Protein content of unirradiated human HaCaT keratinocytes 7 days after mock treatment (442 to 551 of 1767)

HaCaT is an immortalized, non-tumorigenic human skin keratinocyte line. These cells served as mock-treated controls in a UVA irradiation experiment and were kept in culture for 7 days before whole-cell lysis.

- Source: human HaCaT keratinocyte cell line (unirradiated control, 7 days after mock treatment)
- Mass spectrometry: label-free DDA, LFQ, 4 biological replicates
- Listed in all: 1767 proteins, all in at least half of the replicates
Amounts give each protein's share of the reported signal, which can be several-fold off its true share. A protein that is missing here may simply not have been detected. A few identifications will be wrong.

{"gene": "MTHFD1", "accession": "P11586", "protein name": "C-1-tetrahydrofolate synthase, cytoplasmic", "abundance (ppm)": 370, "found in": "4/4"}
{"gene": "EIF2S3/EIF2S3B", "accession": "P41091", "protein name": "Eukaryotic translation initiation factor 2 subunit 3", "abundance (ppm)": 370, "found in": "4/4"}
{"gene": "CCT8", "accession": "P50990", "protein name": "T-complex protein 1 subunit theta", "abundance (ppm)": 370, "found in": "4/4"}
{"gene": "TARDBP", "accession": "Q13148", "protein name": "TAR DNA-binding protein 43", "abundance (ppm)": 370, "found in": "4/4"}
{"gene": "SRSF2", "accession": "Q01130", "protein name": "Serine/arginine-rich splicing factor 2", "abundance (ppm)": 370, "found in": "4/4"}
{"gene": "UBE2L3", "accession": "P68036", "protein name": "Ubiquitin-conjugating enzyme E2 L3", "abundance (ppm)": 370, "found in": "4/4"}
{"gene": "OSTF1", "accession": "Q92882", "protein name": "Osteoclast-stimulating factor 1", "abundance (ppm)": 370, "found in": "4/4"}
{"gene": "WDR1", "accession": "O75083", "protein name": "WD repeat-containing protein 1", "abundance (ppm)": 370, "found in": "4/4"}
{"gene": "CSNK2B", "accession": "P67870", "protein name": "Casein kinase II subunit beta", "abundance (ppm)": 360, "found in": "4/4"}
{"gene": "CACYBP", "accession": "Q9HB71", "protein name": "Calcyclin-binding protein", "abundance (ppm)": 360, "found in": "4/4"}
{"gene": "HNRNPA0", "accession": "Q13151", "protein name": "Heterogeneous nuclear ribonucleoprotein A0", "abundance (ppm)": 360, "found in": "4/4"}
{"gene": "GSTK1", "accession": "Q9Y2Q3", "protein name": "Glutathione S-transferase kappa 1", "abundance (ppm)": 360, "found in": "4/4"}
{"gene": "RPS4X", "accession": "P62701", "protein name": "Small ribosomal subunit protein eS4, X isoform", "abundance (ppm)": 360, "found in": "4/4"}
{"gene": "RPL23", "accession": "P62829", "protein name": "Large ribosomal subunit protein uL14", "abundance (ppm)": 360, "found in": "4/4"}
{"gene": "ATIC", "accession": "P31939", "protein name": "Bifunctional purine biosynthesis protein ATIC", "abundance (ppm)": 360, "found in": "4/4"}
{"gene": "RTCB", "accession": "Q9Y3I0", "protein name": "RNA-splicing ligase RtcB homolog", "abundance (ppm)": 360, "found in": "4/4"}
{"gene": "BTF3", "accession": "P20290", "protein name": "Transcription factor BTF3", "abundance (ppm)": 360, "found in": "4/4"}
{"gene": "NAP1L1", "accession": "P55209", "protein name": "Nucleosome assembly protein 1-like 1", "abundance (ppm)": 350, "found in": "4/4"}
{"gene": "RPS25", "accession": "P62851", "protein name": "Small ribosomal subunit protein eS25", "abundance (ppm)": 350, "found in": "4/4"}
{"gene": "RPS23", "accession": "P62266", "protein name": "Small ribosomal subunit protein uS12", "abundance (ppm)": 350, "found in": "4/4"}
{"gene": "LAMP2", "accession": "P13473", "protein name": "Lysosome-associated membrane glycoprotein 2", "abundance (ppm)": 350, "found in": "3/4"}
{"gene": "FAHD1", "accession": "Q6P587", "protein name": "Oxaloacetate tautomerase FAHD1, mitochondrial", "abundance (ppm)": 350, "found in": "4/4"}
{"gene": "CHCHD2/CHCHD2P9", "accession": "Q9Y6H1", "protein name": "Coiled-coil-helix-coiled-coil-helix domain-containing protein 2", "abundance (ppm)": 350, "found in": "4/4"}
{"gene": "NPEPPS", "accession": "P55786", "protein name": "Puromycin-sensitive aminopeptidase", "abundance (ppm)": 350, "found in": "4/4"}
{"gene": "HSD17B10", "accession": "Q99714", "protein name": "3-hydroxyacyl-CoA dehydrogenase type-2", "abundance (ppm)": 350, "found in": "4/4"}
{"gene": "SNRPB/SNRPN", "accession": "P14678", "protein name": "Small nuclear ribonucleoprotein-associated proteins B and B'", "abundance (ppm)": 350, "found in": "4/4"}
{"gene": "IRF6", "accession": "O14896", "protein name": "Interferon regulatory factor 6", "abundance (ppm)": 350, "found in": "4/4"}
{"gene": "ARF1", "accession": "P84077", "protein name": "ADP-ribosylation factor 1", "abundance (ppm)": 350, "found in": "4/4"}
{"gene": "SPTAN1", "accession": "Q13813", "protein name": "Spectrin alpha chain, non-erythrocytic 1", "abundance (ppm)": 350, "found in": "4/4"}
{"gene": "AK4", "accession": "P27144", "protein name": "Adenylate kinase 4, mitochondrial", "abundance (ppm)": 340, "found in": "4/4"}
{"gene": "RPS2", "accession": "P15880", "protein name": "Small ribosomal subunit protein uS5", "abundance (ppm)": 340, "found in": "4/4"}
{"gene": "SORD", "accession": "Q00796", "protein name": "Sorbitol dehydrogenase", "abundance (ppm)": 340, "found in": "4/4"}
{"gene": "RBBP7", "accession": "Q16576", "protein name": "Histone-binding protein RBBP7", "abundance (ppm)": 340, "found in": "4/4"}
{"gene": "PDIA6", "accession": "Q15084", "protein name": "Protein disulfide-isomerase A6", "abundance (ppm)": 340, "found in": "4/4"}
{"gene": "CPNE3", "accession": "O75131", "protein name": "Copine-3", "abundance (ppm)": 340, "found in": "4/4"}
{"gene": "TUBB6", "accession": "Q9BUF5", "protein name": "Tubulin beta-6 chain", "abundance (ppm)": 340, "found in": "2/4"}
{"gene": "RPS14", "accession": "P62263", "protein name": "Small ribosomal subunit protein uS11", "abundance (ppm)": 340, "found in": "4/4"}
{"gene": "RPS18", "accession": "P62269", "protein name": "Small ribosomal subunit protein uS13", "abundance (ppm)": 340, "found in": "4/4"}
{"gene": "CBR1", "accession": "P16152", "protein name": "Carbonyl reductase [NADPH] 1", "abundance (ppm)": 340, "found in": "4/4"}
{"gene": "RPS11", "accession": "P62280", "protein name": "Small ribosomal subunit protein uS17", "abundance (ppm)": 340, "found in": "4/4"}
{"gene": "RUVBL1", "accession": "Q9Y265", "protein name": "RuvB-like 1", "abundance (ppm)": 340, "found in": "4/4"}
{"gene": "RPL15", "accession": "P61313", "protein name": "Large ribosomal subunit protein eL15", "abundance (ppm)": 330, "found in": "4/4"}
{"gene": "CSRP1", "accession": "P21291", "protein name": "Cysteine and glycine-rich protein 1", "abundance (ppm)": 330, "found in": "4/4"}
{"gene": "LIMA1", "accession": "Q9UHB6", "protein name": "LIM domain and actin-binding protein 1", "abundance (ppm)": 330, "found in": "4/4"}
{"gene": "RBM3", "accession": "P98179", "protein name": "RNA-binding protein 3", "abundance (ppm)": 330, "found in": "4/4"}
{"gene": "UQCRFS1/UQCRFS1P1", "accession": "P47985", "protein name": "Cytochrome b-c1 complex subunit Rieske, mitochondrial", "abundance (ppm)": 330, "found in": "4/4"}
{"gene": "OTUB1", "accession": "Q96FW1", "protein name": "Ubiquitin thioesterase OTUB1", "abundance (ppm)": 330, "found in": "4/4"}
{"gene": "HSPA4", "accession": "P34932", "protein name": "Heat shock 70 kDa protein 4", "abundance (ppm)": 330, "found in": "4/4"}
{"gene": "U2AF1", "accession": "Q01081", "protein name": "Splicing factor U2AF 35 kDa subunit", "abundance (ppm)": 330, "found in": "4/4"}
{"gene": "YWHAH", "accession": "Q04917", "protein name": "14-3-3 protein eta", "abundance (ppm)": 330, "found in": "4/4"}
{"gene": "RPS26/RPS26P11", "accession": "P62854", "protein name": "Small ribosomal subunit protein eS26", "abundance (ppm)": 320, "found in": "4/4"}
{"gene": "LMNB2", "accession": "Q03252", "protein name": "Lamin-B2", "abundance (ppm)": 320, "found in": "4/4"}
{"gene": "SNCG", "accession": "O76070", "protein name": "Gamma-synuclein", "abundance (ppm)": 320, "found in": "4/4"}
{"gene": "HNRNPH3", "accession": "P31942", "protein name": "Heterogeneous nuclear ribonucleoprotein H3", "abundance (ppm)": 320, "found in": "4/4"}
{"gene": "MACROH2A1", "accession": "O75367", "protein name": "Core histone macro-H2A.1", "abundance (ppm)": 320, "found in": "4/4"}
{"gene": "ACTR3", "accession": "P61158", "protein name": "Actin-related protein 3", "abundance (ppm)": 320, "found in": "4/4"}
{"gene": "CYB5B", "accession": "O43169", "protein name": "Cytochrome b5 type B", "abundance (ppm)": 320, "found in": "2/4"}
{"gene": "UBE2I", "accession": "P63279", "protein name": "SUMO-conjugating enzyme UBC9", "abundance (ppm)": 320, "found in": "4/4"}
{"gene": "NUTF2", "accession": "P61970", "protein name": "Nuclear transport factor 2", "abundance (ppm)": 320, "found in": "4/4"}
{"gene": "RPL5", "accession": "P46777", "protein name": "Large ribosomal subunit protein uL18", "abundance (ppm)": 320, "found in": "4/4"}
{"gene": "G3BP1", "accession": "Q13283", "protein name": "Ras GTPase-activating protein-binding protein 1", "abundance (ppm)": 320, "found in": "4/4"}
{"gene": "DNAJA2", "accession": "O60884", "protein name": "DnaJ homolog subfamily A member 2", "abundance (ppm)": 320, "found in": "4/4"}
{"gene": "SEPTIN2", "accession": "Q15019", "protein name": "Septin-2", "abundance (ppm)": 320, "found in": "4/4"}
{"gene": "EIF4B", "accession": "P23588", "protein name": "Eukaryotic translation initiation factor 4B", "abundance (ppm)": 320, "found in": "4/4"}
{"gene": "DDOST", "accession": "P39656", "protein name": "Dolichyl-diphosphooligosaccharide--protein glycosyltransferase 48 kDa subunit", "abundance (ppm)": 310, "found in": "3/4"}
{"gene": "RBM8A", "accession": "Q9Y5S9", "protein name": "RNA-binding protein 8A", "abundance (ppm)": 310, "found in": "4/4"}
{"gene": "CTNNA2", "accession": "P26232", "protein name": "Catenin alpha-2", "abundance (ppm)": 310, "found in": "4/4"}
{"gene": "ACAT2", "accession": "Q9BWD1", "protein name": "Acetyl-CoA acetyltransferase, cytosolic", "abundance (ppm)": 310, "found in": "4/4"}
{"gene": "GRN", "accession": "P28799", "protein name": "Progranulin", "abundance (ppm)": 310, "found in": "4/4"}
{"gene": "PSMB10", "accession": "P40306", "protein name": "Proteasome subunit beta type-10", "abundance (ppm)": 310, "found in": "4/4"}
{"gene": "RPL13A/RPL13AP3", "accession": "P40429", "protein name": "Large ribosomal subunit protein uL13", "abundance (ppm)": 310, "found in": "4/4"}
{"gene": "FAU", "accession": "P62861", "protein name": "Ubiquitin-like FUBI-ribosomal protein eS30 fusion protein", "abundance (ppm)": 310, "found in": "4/4"}
{"gene": "PML", "accession": "P29590", "protein name": "Protein PML", "abundance (ppm)": 310, "found in": "4/4"}
{"gene": "RPL10A", "accession": "P62906", "protein name": "Large ribosomal subunit protein uL1", "abundance (ppm)": 310, "found in": "4/4"}
{"gene": "ALPP", "accession": "P05187", "protein name": "Alkaline phosphatase, placental type", "abundance (ppm)": 310, "found in": "4/4"}
{"gene": "SMAP", "accession": "O00193", "protein name": "Small acidic protein", "abundance (ppm)": 310, "found in": "4/4"}
{"gene": "UQCRC2", "accession": "P22695", "protein name": "Cytochrome b-c1 complex subunit 2, mitochondrial", "abundance (ppm)": 310, "found in": "4/4"}
{"gene": "HMGB2", "accession": "P26583", "protein name": "High mobility group protein B2", "abundance (ppm)": 310, "found in": "4/4"}
{"gene": "PCMT1", "accession": "P22061", "protein name": "Protein-L-isoaspartate(D-aspartate) O-methyltransferase", "abundance (ppm)": 310, "found in": "4/4"}
{"gene": "SHMT2", "accession": "P34897", "protein name": "Serine hydroxymethyltransferase, mitochondrial", "abundance (ppm)": 310, "found in": "4/4"}
{"gene": "NDUFA8", "accession": "P51970", "protein name": "NADH dehydrogenase [ubiquinone] 1 alpha subcomplex subunit 8", "abundance (ppm)": 310, "found in": "4/4"}
{"gene": "EIF2S1", "accession": "P05198", "protein name": "Eukaryotic translation initiation factor 2 subunit 1", "abundance (ppm)": 300, "found in": "4/4"}
{"gene": "HNRNPAB", "accession": "Q99729", "protein name": "Heterogeneous nuclear ribonucleoprotein A/B", "abundance (ppm)": 300, "found in": "4/4"}
{"gene": "PRXL2A", "accession": "Q9BRX8", "protein name": "Peroxiredoxin-like 2A", "abundance (ppm)": 300, "found in": "4/4"}
{"gene": "ACO2", "accession": "Q99798", "protein name": "Aconitate hydratase, mitochondrial", "abundance (ppm)": 300, "found in": "4/4"}
{"gene": "EHD2", "accession": "Q9NZN4", "protein name": "EH domain-containing protein 2", "abundance (ppm)": 300, "found in": "4/4"}
{"gene": "NAP1L4", "accession": "Q99733", "protein name": "Nucleosome assembly protein 1-like 4", "abundance (ppm)": 300, "found in": "4/4"}
{"gene": "ACTN1", "accession": "P12814", "protein name": "Alpha-actinin-1", "abundance (ppm)": 300, "found in": "4/4"}
{"gene": "RPS13", "accession": "P62277", "protein name": "Small ribosomal subunit protein uS15", "abundance (ppm)": 300, "found in": "4/4"}
{"gene": "TPM2", "accession": "P07951", "protein name": "Tropomyosin beta chain", "abundance (ppm)": 300, "found in": "3/4"}
{"gene": "SND1", "accession": "Q7KZF4", "protein name": "Staphylococcal nuclease domain-containing protein 1", "abundance (ppm)": 300, "found in": "4/4"}
{"gene": "PSMB4", "accession": "P28070", "protein name": "Proteasome subunit beta type-4", "abundance (ppm)": 300, "found in": "4/4"}
{"gene": "RTRAF", "accession": "Q9Y224", "protein name": "RNA transcription, translation and transport factor protein", "abundance (ppm)": 300, "found in": "4/4"}
{"gene": "PPP1CB", "accession": "P62140", "protein name": "Serine/threonine-protein phosphatase PP1-beta catalytic subunit", "abundance (ppm)": 300, "found in": "4/4"}
{"gene": "SRP9", "accession": "P49458", "protein name": "Signal recognition particle 9 kDa protein", "abundance (ppm)": 300, "found in": "4/4"}
{"gene": "IMMT", "accession": "Q16891", "protein name": "MICOS complex subunit MIC60", "abundance (ppm)": 300, "found in": "4/4"}
{"gene": "ARHGAP1", "accession": "Q07960", "protein name": "Rho GTPase-activating protein 1", "abundance (ppm)": 300, "found in": "4/4"}
{"gene": "RPL7A", "accession": "P62424", "protein name": "Large ribosomal subunit protein eL8", "abundance (ppm)": 300, "found in": "4/4"}
{"gene": "RPL4", "accession": "P36578", "protein name": "Large ribosomal subunit protein uL4", "abundance (ppm)": 300, "found in": "4/4"}
{"gene": "PSMA3", "accession": "P25788", "protein name": "Proteasome subunit alpha type-3", "abundance (ppm)": 300, "found in": "4/4"}
{"gene": "SH3GLB2", "accession": "Q9NR46", "protein name": "Endophilin-B2", "abundance (ppm)": 290, "found in": "4/4"}
{"gene": "LYPLA1", "accession": "O75608", "protein name": "Acyl-protein thioesterase 1", "abundance (ppm)": 290, "found in": "4/4"}
{"gene": "ETFB", "accession": "P38117", "protein name": "Electron transfer flavoprotein subunit beta", "abundance (ppm)": 290, "found in": "4/4"}
{"gene": "NQO1", "accession": "P15559", "protein name": "NAD(P)H dehydrogenase [quinone] 1", "abundance (ppm)": 290, "found in": "4/4"}
{"gene": "USP5", "accession": "P45974", "protein name": "Ubiquitin carboxyl-terminal hydrolase 5", "abundance (ppm)": 290, "found in": "4/4"}
{"gene": "DECR1", "accession": "Q16698", "protein name": "2,4-dienoyl-CoA reductase [(3E)-enoyl-CoA-producing], mitochondrial", "abundance (ppm)": 290, "found in": "4/4"}
{"gene": "ANXA7", "accession": "P20073", "protein name": "Annexin A7", "abundance (ppm)": 290, "found in": "4/4"}
{"gene": "MRPL13", "accession": "Q9BYD1", "protein name": "Large ribosomal subunit protein uL13m", "abundance (ppm)": 290, "found in": "4/4"}
{"gene": "SLC25A3", "accession": "Q00325", "protein name": "Solute carrier family 25 member 3", "abundance (ppm)": 290, "found in": "3/4"}
{"gene": "G6PD", "accession": "P11413", "protein name": "Glucose-6-phosphate 1-dehydrogenase", "abundance (ppm)": 290, "found in": "4/4"}